# Protein abundance in adult mouse hippocampus (C57BL/6, both sexes, methamphetamine and MCC950 study) [1-505 of 2529]

Hippocampi were dissected from adult male and female C57BL/6 mice that had received five daily injections of saline, methamphetamine, the NLRP3 inflammasome inhibitor MCC950, or methamphetamine with MCC950. Tissue was taken several days after the last injection, and all treatment groups are pooled here to describe the tissue as a whole. Methamphetamine is a psychostimulant that damages dopaminergic terminals and promotes neuroinflammation. MCC950 blocks assembly of the NLRP3 inflammasome, which activates caspase-1 and interleukin-1β.

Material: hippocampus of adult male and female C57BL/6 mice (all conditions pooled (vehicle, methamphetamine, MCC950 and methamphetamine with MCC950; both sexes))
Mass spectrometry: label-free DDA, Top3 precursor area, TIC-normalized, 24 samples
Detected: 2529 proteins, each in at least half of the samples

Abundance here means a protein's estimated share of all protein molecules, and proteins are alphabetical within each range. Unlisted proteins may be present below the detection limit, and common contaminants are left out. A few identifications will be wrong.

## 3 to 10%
gene	name
Actb	Actin, cytoplasmic 1

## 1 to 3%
symbol	name
Atp1a3	Sodium/potassium-transporting ATPase subunit alpha-3
Atp5f1a	ATP synthase F(1) complex subunit alpha, mitochondrial
Dpysl2	Dihydropyrimidinase-related protein 2
Eno1	Alpha-enolase
Gapdh	Glyceraldehyde-3-phosphate dehydrogenase
Sptan1	Spectrin alpha chain, non-erythrocytic 1
Tuba1a	Tubulin alpha-1A chain
Tubb4b	Tubulin beta-4B chain

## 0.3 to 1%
gene_name	name
Aco2	Aconitate hydratase, mitochondrial
Alb	Albumin
Aldoa	Fructose-bisphosphate aldolase A
Aldoc	Fructose-bisphosphate aldolase C
Atp1a2	Sodium/potassium-transporting ATPase subunit alpha-2
Atp1b1	Sodium/potassium-transporting ATPase subunit beta-1
Atp5f1b	ATP synthase F(1) complex catalytic subunit beta, mitochondrial
Atp6v1a	V-type proton ATPase catalytic subunit A
Atp6v1b2	V-type proton ATPase subunit B, brain isoform
Basp1	Brain acid soluble protein 1
Calm2	Calmodulin-2
Camk2a	Calcium/calmodulin-dependent protein kinase type II subunit alpha
Cfl1	Cofilin-1
Ckb	Creatine kinase B-type
Cltc	Clathrin heavy chain 1
Cnp	2',3'-cyclic-nucleotide 3'-phosphodiesterase
Dnm1	Dynamin-1
Dync1h1	Cytoplasmic dynein 1 heavy chain 1
Eef1a1	Elongation factor 1-alpha 1
Glul	Glutamine synthetase
Gnao1	Guanine nucleotide-binding protein G(o) subunit alpha
Gnb1	Guanine nucleotide-binding protein G(I)/G(S)/G(T) subunit beta-1
Got1	Aspartate aminotransferase, cytoplasmic
Got2	Aspartate aminotransferase, mitochondrial
Gpm6a	Neuronal membrane glycoprotein M6-a
Hba	Hemoglobin subunit alpha
Hk1	Hexokinase-1
Hsp90aa1	Heat shock protein HSP 90-alpha
Hspa8	Heat shock cognate 71 kDa protein
Hspd1	60 kDa heat shock protein, mitochondrial
Ldhb	L-lactate dehydrogenase B chain
Map1a	Microtubule-associated protein 1A
Map2	Microtubule-associated protein 2
Mbp	Myelin basic protein
Mdh1	Malate dehydrogenase, cytoplasmic
Mdh2	Malate dehydrogenase, mitochondrial
Nsf	Vesicle-fusing ATPase
Pgk1	Phosphoglycerate kinase 1
Pkm	Pyruvate kinase PKM
Plp1	Myelin proteolipid protein
Ppia	Peptidyl-prolyl cis-trans isomerase A
Ppp3ca	Protein phosphatase 3 catalytic subunit alpha
Rps27a	Ubiquitin-ribosomal protein eS31 fusion protein
Slc1a2	Excitatory amino acid transporter 2
Slc25a4	ADP/ATP translocase 1
Snca	Alpha-synuclein
Sptbn1	Spectrin beta chain, non-erythrocytic 1
Stxbp1	Syntaxin-binding protein 1
Syn1	Synapsin-1
Synj1	Synaptojanin-1
Syp	Synaptophysin
Tpi1	Triosephosphate isomerase
Tubb2a	Tubulin beta-2A chain
Ywhae	14-3-3 protein epsilon
Ywhag	14-3-3 protein gamma
Ywhaz	14-3-3 protein zeta/delta

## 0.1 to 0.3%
symbol	protein
Acat1	Acetyl-CoA acetyltransferase, mitochondrial
Acot7	Cytosolic acyl coenzyme A thioester hydrolase
Actc1	Actin, alpha cardiac muscle 1
Add1	Alpha-adducin
Add2	Beta-adducin
Ahcyl1	S-adenosylhomocysteine hydrolase-like protein 1
Amph	Amphiphysin
Ank2	Ankyrin-2
Ap2a1	AP-2 complex subunit alpha-1
Ap2a2	AP-2 complex subunit alpha-2
Ap2b1	AP-2 complex subunit beta
Ap2m1	AP-2 complex subunit mu
Arf3	ADP-ribosylation factor 3
Arf5	ADP-ribosylation factor 5
Arpc1a	Actin-related protein 2/3 complex subunit 1A
Arpc2	Actin-related protein 2/3 complex subunit 2
Atp1a1	Sodium/potassium-transporting ATPase subunit alpha-1
Atp2a2	Sarcoplasmic/endoplasmic reticulum calcium ATPase 2
Atp2b1	Plasma membrane calcium-transporting ATPase 1
Atp2b2	Plasma membrane calcium-transporting ATPase 2
Atp5f1c	ATP synthase F(1) complex subunit gamma, mitochondrial
Atp5pb	ATP synthase peripheral stalk subunit b, mitochondrial
Atp5pd	ATP synthase peripheral stalk subunit d, mitochondrial
Atp5po	ATP synthase peripheral stalk subunit OSCP, mitochondrial
Atp6v0a1	V-type proton ATPase 116 kDa subunit a 1
Atp6v1c1	V-type proton ATPase subunit C 1
Atp6v1e1	V-type proton ATPase subunit E 1
Bsn	Protein bassoon
Cadps	Calcium-dependent secretion activator 1
Camk2b	Calcium/calmodulin-dependent protein kinase type II subunit beta
Camkv	CaM kinase-like vesicle-associated protein
Cand1	Cullin-associated NEDD8-dissociated protein 1
Cend1	Cell cycle exit and neuronal differentiation protein 1
Ckmt1	Creatine kinase U-type, mitochondrial
Cntn1	Contactin-1
Cox4i1	Cytochrome c oxidase subunit 4 isoform 1, mitochondrial
Cox5a	Cytochrome c oxidase subunit 5A, mitochondrial
Cox6c	Cytochrome c oxidase subunit 6C
Crmp1	Dihydropyrimidinase-related protein 1
Crym	Ketimine reductase mu-crystallin
Cs	Citrate synthase, mitochondrial
Cycs	Cytochrome c, somatic
Cyfip2	Cytoplasmic FMR1-interacting protein 2
Dlat	Dihydrolipoyllysine-residue acetyltransferase component of pyruvate dehydrogenase complex, mitochondrial
Eef2	Elongation factor 2
Eno2	Gamma-enolase
Epb41l3	Band 4.1-like protein 3
Gap43	Neuromodulin
Gdi1	Rab GDP dissociation inhibitor alpha
Gdi2	Rab GDP dissociation inhibitor beta
Ggt7	Glutathione hydrolase 7
Glud1	Glutamate dehydrogenase 1, mitochondrial
Gpd2	Glycerol-3-phosphate dehydrogenase, mitochondrial
Gpi	Glucose-6-phosphate isomerase
Gstm1	Glutathione S-transferase Mu 1
Hbb-b1	Hemoglobin subunit beta-1
Hpca	Neuron-specific calcium-binding protein hippocalcin
Hsp90ab1	Heat shock protein HSP 90-beta
Hspa12a	Heat shock 70 kDa protein 12A
Hspa4	Heat shock 70 kDa protein 4
Hspa9	Stress-70 protein, mitochondrial
Hspe1	10 kDa heat shock protein, mitochondrial
Idh3a	Isocitrate dehydrogenase [NAD] subunit alpha, mitochondrial
Immt	MICOS complex subunit Mic60
Ina	Alpha-internexin
Ldha	L-lactate dehydrogenase A chain
Map1b	Microtubule-associated protein 1B
Map6	Microtubule-associated protein 6
Mapk1	Mitogen-activated protein kinase 1
Mapt	Microtubule-associated protein tau
Mtco2	Cytochrome c oxidase subunit 2
Napb	Beta-soluble NSF attachment protein
Ncam1	Neural cell adhesion molecule 1
Ncdn	Neurochondrin
Nckap1	Nck-associated protein 1
Ndufs1	NADH-ubiquinone oxidoreductase 75 kDa subunit, mitochondrial
Nefl	Neurofilament light polypeptide
Nefm	Neurofilament medium polypeptide
Nme1	Nucleoside diphosphate kinase A
Npepps	Puromycin-sensitive aminopeptidase
Nrgn	Neurogranin
Pacsin1	Protein kinase C and casein kinase substrate in neurons protein 1
Pdha1	Pyruvate dehydrogenase E1 component subunit alpha, somatic form, mitochondrial
Pdia3	Protein disulfide-isomerase A3
Pebp1	Phosphatidylethanolamine-binding protein 1
Pgam1	Phosphoglycerate mutase 1
Phb1	Prohibitin 1
Plec	Plectin
Ppp2r1a	Serine/threonine-protein phosphatase 2A 65 kDa regulatory subunit A alpha isoform
Ppp3r1	Calcineurin subunit B type 1
Prdx2	Peroxiredoxin-2
Prdx5	Peroxiredoxin-5, mitochondrial
Prkcg	Protein kinase C gamma type
Pygb	Glycogen phosphorylase, brain form
Rab1a	Ras-related protein Rab-1A
Rab3c	Ras-related protein Rab-3C
Rtn1	Reticulon-1
Rtn3	Reticulon-3
Sdha	Succinate dehydrogenase [ubiquinone] flavoprotein subunit, mitochondrial
Septin5	Septin-5
Septin7	Septin-7
Slc17a7	Vesicular glutamate transporter 1
Slc25a12	Electrogenic aspartate/glutamate antiporter SLC25A12, mitochondrial
Slc25a22	Mitochondrial glutamate carrier 1
Slc25a3	Solute carrier family 25 member 3
Slc25a5	ADP/ATP translocase 2
Snap25	Synaptosomal-associated protein 25
Snap91	Clathrin coat assembly protein AP180
Sncb	Beta-synuclein
Sod1	Superoxide dismutase [Cu-Zn]
Stip1	Stress-induced-phosphoprotein 1
Stx1b	Syntaxin-1B
Sucla2	Succinate--CoA ligase [ADP-forming] subunit beta, mitochondrial
Sv2a	Synaptic vesicle glycoprotein 2A
Syn2	Synapsin-2
Syt1	Synaptotagmin-1
Tagln3	Transgelin-3
Thy1	Thy-1 membrane glycoprotein
Tkt	Transketolase
Tnr	Tenascin-R
Tppp	Tubulin polymerization-promoting protein
Tuba4a	Tubulin alpha-4A chain
Tubb3	Tubulin beta-3 chain
Uba1	Ubiquitin-like modifier-activating enzyme 1
Uchl1	Ubiquitin carboxyl-terminal hydrolase isozyme L1
Uqcrc1	Cytochrome b-c1 complex subunit 1, mitochondrial
Uqcrc2	Cytochrome b-c1 complex subunit 2, mitochondrial
Vamp2	Vesicle-associated membrane protein 2
Vcp	Transitional endoplasmic reticulum ATPase
Vdac1	Non-selective voltage-gated ion channel VDAC1
Vdac2	Non-selective voltage-gated ion channel VDAC2
Vsnl1	Visinin-like protein 1
Wdr1	WD repeat-containing protein 1
Ywhab	14-3-3 protein beta/alpha
Ywhah	14-3-3 protein eta
Ywhaq	14-3-3 protein theta

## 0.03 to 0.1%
gene_name	name
Aak1	AP2-associated protein kinase 1
Abat	4-aminobutyrate aminotransferase, mitochondrial
Acly	ATP-citrate synthase
Acsl6	Long-chain-fatty-acid--CoA ligase 6
Actn1	Alpha-actinin-1
Actr2	Actin-related protein 2
Actr3	Actin-related protein 3
Add3	Gamma-adducin
Ak1	Adenylate kinase isoenzyme 1
Ak3	GTP:AMP phosphotransferase AK3, mitochondrial
Akr1a1	Aldo-keto reductase family 1 member A1
Akr1b1	Aldo-keto reductase family 1 member B1
Aldh1l1	Cytosolic 10-formyltetrahydrofolate dehydrogenase
Aldh5a1	Succinate-semialdehyde dehydrogenase, mitochondrial
Aldh6a1	Methylmalonate-semialdehyde/malonate-semialdehyde dehydrogenase [acylating], mitochondrial
Anp32a	Acidic leucine-rich nuclear phosphoprotein 32 family member A
Anxa5	Annexin A5
Anxa6	Annexin A6
Ap3b2	AP-3 complex subunit beta-2
Ap3d1	AP-3 complex subunit delta-1
Apoe	Apolipoprotein E
Arfgap1	ADP-ribosylation factor GTPase-activating protein 1
Arhgdia	Rho GDP-dissociation inhibitor 1
Arpc3	Actin-related protein 2/3 complex subunit 3
Asrgl1	Isoaspartyl peptidase/L-asparaginase
Atp1b2	Sodium/potassium-transporting ATPase subunit beta-2
Atp5f1d	ATP synthase F(1) complex subunit delta, mitochondrial
Atp5if1	ATPase inhibitor, mitochondrial
Atp5me	ATP synthase F(0) complex subunit e, mitochondrial
Atp5pf	ATP synthase peripheral stalk subunit F6, mitochondrial
Atp6v0d1	V-type proton ATPase subunit d 1
Atp6v1d	V-type proton ATPase subunit D
Atp6v1g2	V-type proton ATPase subunit G 2
Atp6v1h	V-type proton ATPase subunit H
Baiap2	BAR/IMD domain-containing adapter protein 2
Bcan	Brevican core protein
Bdh1	D-beta-hydroxybutyrate dehydrogenase, mitochondrial
Bin1	Myc box-dependent-interacting protein 1
Ca2	Carbonic anhydrase 2
Cacna2d1	Voltage-dependent calcium channel subunit alpha-2/delta-1
Cadm2	Cell adhesion molecule 2
Calb1	Calbindin
Calr	Calreticulin
Canx	Calnexin
Cap1	Adenylyl cyclase-associated protein 1
Cap2	Adenylyl cyclase-associated protein 2
Capza2	F-actin-capping protein subunit alpha-2
Capzb	F-actin-capping protein subunit beta
Cask	Peripheral plasma membrane protein CASK
Cbr1	Carbonyl reductase [NADPH] 1
Cct2	T-complex protein 1 subunit beta
Cct3	T-complex protein 1 subunit gamma
Cct4	T-complex protein 1 subunit delta
Cct5	T-complex protein 1 subunit epsilon
Cct6a	T-complex protein 1 subunit zeta
Cct7	T-complex protein 1 subunit eta
Cct8	T-complex protein 1 subunit theta
Cdc42	Cell division control protein 42 homolog
Cisd1	CDGSH iron-sulfur domain-containing protein 1
Clasp2	CLIP-associating protein 2
Clta	Clathrin light chain A
Cltb	Clathrin light chain B
Coro1a	Coronin-1A
Coro1c	Coronin-1C
Cotl1	Coactosin-like protein
Cox5b	Cytochrome c oxidase subunit 5B, mitochondrial
Cox6b1	Cytochrome c oxidase subunit 6B1
Cox7a2	Cytochrome c oxidase subunit 7A2, mitochondrial
Cplx2	Complexin-2
Cpne6	Copine-6
Ctbp1	C-terminal-binding protein 1
Ctnna2	Catenin alpha-2
Ctnnb1	Catenin beta-1
Ctnnd2	Catenin delta-2
Cttn	Src substrate cortactin
Cyc1	Cytochrome c1, heme protein, mitochondrial
Dbn1	Drebrin
Dclk2	Serine/threonine-protein kinase DCLK2
Dctn1	Dynactin subunit 1
Dctn2	Dynactin subunit 2
Ddah1	N(G),N(G)-dimethylarginine dimethylaminohydrolase 1
Dld	Dihydrolipoyl dehydrogenase, mitochondrial
Dlst	Dihydrolipoyllysine-residue succinyltransferase component of 2-oxoglutarate dehydrogenase complex, mitochondrial
Dmxl2	DmX-like protein 2
Dnajc6	Auxilin
Dnm1l	Dynamin-1-like protein
Dpp6	A-type potassium channel modulatory protein DPP6
Dpysl3	Dihydropyrimidinase-related protein 3
Dpysl4	Dihydropyrimidinase-related protein 4
Dpysl5	Dihydropyrimidinase-related protein 5
Dstn	Destrin
Dynll1	Dynein light chain 1, cytoplasmic
Dynll2	Dynein light chain 2, cytoplasmic
Echs1	Enoyl-CoA hydratase, mitochondrial
Eef1g	Elongation factor 1-gamma
Ehd3	EH domain-containing protein 3
Eif4a1	Eukaryotic initiation factor 4A-I
Eif5a	Eukaryotic translation initiation factor 5A-1
Epb41l1	Band 4.1-like protein 1
Epn1	Epsin-1
Erc2	ERC protein 2
Fabp3	Fatty acid-binding protein, heart
Fabp5	Fatty acid-binding protein 5
Fasn	Fatty acid synthase
Fh	Fumarate hydratase, mitochondrial
Flot2	Flotillin-2
Fscn1	Fascin
Fth1	Ferritin heavy chain
Gatd3	Glutamine amidotransferase-like class 1 domain-containing protein 3, mitochondrial
Gda	Guanine deaminase
Gfap	Glial fibrillary acidic protein
Glo1	Lactoylglutathione lyase
Gls	Glutaminase kidney isoform, mitochondrial
Gnai2	Guanine nucleotide-binding protein G(i) subunit alpha-2
Gnaq	Guanine nucleotide-binding protein G(q) subunit alpha
Gnb2	Guanine nucleotide-binding protein G(I)/G(S)/G(T) subunit beta-2
Gng2	Guanine nucleotide-binding protein G(I)/G(S)/G(O) subunit gamma-2
Gpd1	Glycerol-3-phosphate dehydrogenase [NAD(+)], cytoplasmic
Gpm6b	Neuronal membrane glycoprotein M6-b
Gprin1	G protein-regulated inducer of neurite outgrowth 1
Gria1	Glutamate receptor 1
Gria2	Glutamate receptor 2
Grm5	Metabotropic glutamate receptor 5
Gstm5	Glutathione S-transferase Mu 5
H1-4	Histone H1.4
H2az2	Histone H2A.V
H4c1	Histone H4
Hmgb1	High mobility group protein B1
Hmox2	Heme oxygenase 2
Hnrnpa2b1	Heterogeneous nuclear ribonucleoproteins A2/B1
Hnrnpk	Heterogeneous nuclear ribonucleoprotein K
Hnrnpm	Heterogeneous nuclear ribonucleoprotein M
Hsp90b1	Endoplasmin
Hspa4l	Heat shock 70 kDa protein 4L
Hspa5	Endoplasmic reticulum chaperone BiP
Hsph1	Heat shock protein 105 kDa
Icam5	Intercellular adhesion molecule 5
Idh1	Isocitrate dehydrogenase [NADP] cytoplasmic
Idh3g	Isocitrate dehydrogenase [NAD] subunit gamma 1, mitochondrial
Igsf8	Immunoglobulin superfamily member 8
Impa1	Inositol monophosphatase 1
Ivd	Isovaleryl-CoA dehydrogenase, mitochondrial
Kcnab2	Voltage-gated potassium channel subunit beta-2
Kif5c	Kinesin heavy chain isoform 5C
Klc1	Kinesin light chain 1
Lasp1	LIM and SH3 domain protein 1
Letm1	Mitochondrial proton/calcium exchanger protein
Lmnb1	Lamin-B1
Lrpprc	Leucine-rich PPR motif-containing protein, mitochondrial
Lsamp	Limbic system-associated membrane protein
Ly6h	Lymphocyte antigen 6H
Map1lc3b	Microtubule-associated protein 1 light chain 3 beta
Map2k1	Dual specificity mitogen-activated protein kinase kinase 1
Map4	Microtubule-associated protein 4
Mapre3	Microtubule-associated protein RP/EB family member 3
Marcks	Myristoylated alanine-rich C-kinase substrate
Mif	Macrophage migration inhibitory factor
Mog	Myelin-oligodendrocyte glycoprotein
Mtatp8	ATP synthase F(0) complex subunit 8
Mtcl3	Microtubule cross-linking factor 3
Myef2	Myelin expression factor 2
Myh10	Myosin-10
Myo5a	Unconventional myosin-Va
Napa	Alpha-soluble NSF attachment protein
Napg	Gamma-soluble NSF attachment protein
Ncan	Neurocan core protein
Ncl	Nucleolin
Ndufa10	NADH dehydrogenase [ubiquinone] 1 alpha subcomplex subunit 10, mitochondrial
Ndufa12	NADH dehydrogenase [ubiquinone] 1 alpha subcomplex subunit 12
Ndufa13	NADH dehydrogenase [ubiquinone] 1 alpha subcomplex subunit 13
Ndufa4	Cytochrome c oxidase subunit NDUFA4
Ndufa7	NADH dehydrogenase [ubiquinone] 1 alpha subcomplex subunit 7
Ndufa8	NADH dehydrogenase [ubiquinone] 1 alpha subcomplex subunit 8
Ndufa9	NADH dehydrogenase [ubiquinone] 1 alpha subcomplex subunit 9, mitochondrial
Ndufs2	NADH dehydrogenase [ubiquinone] iron-sulfur protein 2, mitochondrial
Ndufs7	NADH dehydrogenase [ubiquinone] iron-sulfur protein 7, mitochondrial
Ndufv1	NADH dehydrogenase [ubiquinone] flavoprotein 1, mitochondrial
Nebl	LIM zinc-binding domain-containing Nebulette
Nefh	Neurofilament heavy polypeptide
Nfasc	Neurofascin
Nipsnap1	Protein NipSnap homolog 1
Npm1	Nucleophosmin
Nptn	Neuroplastin
Nptx1	Neuronal pentraxin-1
Nrcam	Neuronal cell adhesion molecule
Ogdh	2-oxoglutarate dehydrogenase complex component E1
Omg	Oligodendrocyte-myelin glycoprotein
Opa1	Dynamin-like GTPase OPA1, mitochondrial
Otub1	Ubiquitin thioesterase OTUB1
Oxct1	Succinyl-CoA:3-ketoacid coenzyme A transferase 1, mitochondrial
Oxr1	Oxidation resistance protein 1
Pafah1b1	Platelet-activating factor acetylhydrolase IB subunit beta
Palm	Paralemmin-1
Park7	Parkinson disease protein 7 homolog
Pc	Pyruvate carboxylase, mitochondrial
Pcbp1	Poly(rC)-binding protein 1
Pclo	Protein piccolo
Pcmt1	Protein-L-isoaspartate(D-aspartate) O-methyltransferase
Pde1a	Dual specificity calcium/calmodulin-dependent 3',5'-cyclic nucleotide phosphodiesterase 1A
Pdhb	Pyruvate dehydrogenase E1 component subunit beta, mitochondrial
Pfkl	ATP-dependent 6-phosphofructokinase, liver type
Pfkm	ATP-dependent 6-phosphofructokinase, muscle type
Pfkp	ATP-dependent 6-phosphofructokinase, platelet type
Pfn1	Profilin-1
Pfn2	Profilin-2
Pgm1	Phosphoglucomutase-1
Pgm2l1	Glucose 1,6-bisphosphate synthase
Phb2	Prohibitin-2
Phf24	PHD finger protein 24
Phgdh	D-3-phosphoglycerate dehydrogenase
Phyhip	Phytanoyl-CoA hydroxylase-interacting protein
Phyhipl	Phytanoyl-CoA hydroxylase-interacting protein-like
Pitpna	Phosphatidylinositol transfer protein alpha isoform
Plcb1	1-phosphatidylinositol 4,5-bisphosphate phosphodiesterase beta-1
Ppp1r7	Protein phosphatase 1 regulatory subunit 7
Ppp3cb	Serine/threonine-protein phosphatase 2B catalytic subunit beta isoform
Prdx1	Peroxiredoxin-1
Prdx3	Thioredoxin-dependent peroxide reductase, mitochondrial
Prdx6	Peroxiredoxin-6
Prkaca	cAMP-dependent protein kinase catalytic subunit alpha
Prkcb	Protein kinase C beta type
Prkce	Protein kinase C epsilon type
Prrt2	Proline-rich transmembrane protein 2
Psd3	PH and SEC7 domain-containing protein 3
Psma1	Proteasome subunit alpha type-1
Psmc2	26S proteasome regulatory subunit 7
Psmd5	26S proteasome non-ATPase regulatory subunit 5
Ptk2b	Protein-tyrosine kinase 2-beta
Ptprz1	Receptor-type tyrosine-protein phosphatase zeta
Pura	Transcriptional activator protein Pur-alpha
Qdpr	Dihydropteridine reductase
Rab10	Ras-related protein Rab-10
Rab11b	Ras-related protein Rab-11B
Rab14	Ras-related protein Rab-14
Rab2a	Ras-related protein Rab-2A
Rab3a	Ras-related protein Rab-3A
Rab7a	Ras-related protein Rab-7a
Rac1	Ras-related C3 botulinum toxin substrate 1
Rala	Ras-related protein Ral-A
Ran	GTP-binding nuclear protein Ran
Rap1a	Ras-related protein Rap-1A
Rap1gds1	Rap1 GTPase-GDP dissociation stimulator 1
Rhoa	Transforming protein RhoA
Rock2	Rho-associated protein kinase 2
Rph3a	Rabphilin-3A
Rpl3	Large ribosomal subunit protein uL3
Rpl7	Large ribosomal subunit protein uL30
Rps3	Small ribosomal subunit protein uS3
Rps3a	Small ribosomal subunit protein eS1
Rps4x	Small ribosomal subunit protein eS4
Rtn4	Reticulon-4
Rufy3	Protein RUFY3
Samm50	Sorting and assembly machinery component 50 homolog
Scrn1	Secernin-1
Sdhb	Succinate dehydrogenase [ubiquinone] iron-sulfur subunit, mitochondrial
Septin11	Septin-11
Septin3	Neuronal-specific septin-3
Septin9	Septin-9
Sfpq	Splicing factor, proline- and glutamine-rich
Sfxn3	Sideroflexin-3
Sh3gl1	Endophilin-A2
Sh3gl2	Endophilin-A1
Sh3glb2	Endophilin-B2
Sirpa	Tyrosine-protein phosphatase non-receptor type substrate 1
Sirt2	NAD-dependent protein deacetylase sirtuin-2
Skp1	S-phase kinase-associated protein 1
Slc12a5	Solute carrier family 12 member 5
Slc1a3	Excitatory amino acid transporter 1
Slc25a11	Mitochondrial 2-oxoglutarate/malate carrier protein
Slc3a2	Amino acid transporter heavy chain SLC3A2
Slc4a4	Electrogenic sodium bicarbonate cotransporter 1
Slc6a11	Sodium- and chloride-dependent GABA transporter 3
Slc8a2	Sodium/calcium exchanger 2
Sod2	Superoxide dismutase [Mn], mitochondrial
Srcin1	SRC kinase signaling inhibitor 1
Srgap3	SLIT-ROBO Rho GTPase-activating protein 3
Stmn1	Stathmin
Stx1a	Syntaxin-1A
Suclg1	Succinate--CoA ligase [ADP/GDP-forming] subunit alpha, mitochondrial
Sv2b	Synaptic vesicle glycoprotein 2B
Syngr3	Synaptogyrin-3
Taldo1	Transaldolase
Tceal3	Transcription elongation factor A protein-like 3
Tcp1	T-complex protein 1 subunit alpha
Tf	Serotransferrin
Tln2	Talin-2
Tmod2	Tropomodulin-2
Tomm70	Mitochondrial import receptor subunit TOM70
Tpm3	Tropomyosin alpha-3 chain
Tubb4a	Tubulin beta-4A chain
Tubb5	Tubulin beta-5 chain
Tufm	Elongation factor Tu, mitochondrial
Txn	Thioredoxin
Ube2n	Ubiquitin-conjugating enzyme E2 N
Uqcrb	Cytochrome b-c1 complex subunit 7
Uqcrfs1	Cytochrome b-c1 complex subunit Rieske, mitochondrial
Uqcrq	Cytochrome b-c1 complex subunit 8
Usp5	Ubiquitin carboxyl-terminal hydrolase 5
Usp9x	Ubiquitin carboxyl-terminal hydrolase 9X
Vapa	Vesicle-associated membrane protein-associated protein A
Vdac3	Non-selective voltage-gated ion channel VDAC3
Vps35	Vacuolar protein sorting-associated protein 35
Wasf1	Actin-binding protein WASF1
Wdr7	WD repeat-containing protein 7

Cytoskeletal proteins, glycolytic enzymes and mitochondrial ATP synthase subunits lead the list, alongside the neuron-specific sodium pump subunit Atp1a3 and synaptic vesicle machinery such as dynamin-1, Nsf, synapsin-1, Munc18-1 (Stxbp1) and alpha-synuclein. Myelin proteins (Mbp, Plp1, Cnp) and the astrocytic glutamate transporter Slc1a2 with the glial pump subunit Atp1a2 reflect the oligodendrocytes and astrocytes in the tissue. Hemoglobin alpha ranks fairly high because the brains were not perfused before dissection, so some blood remains.